## Secretogranin-3 (SCG3) in Bos taurus [A6QLI2]

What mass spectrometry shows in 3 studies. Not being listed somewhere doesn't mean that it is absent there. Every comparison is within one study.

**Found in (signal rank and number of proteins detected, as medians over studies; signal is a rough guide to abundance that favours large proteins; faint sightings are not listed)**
  anterior pituitary — #68 of 3800 (1 study)
  vitreous humor — #99 of 1200 (1 study)
  arcuate nucleus — #1300 of 4300 (1 study)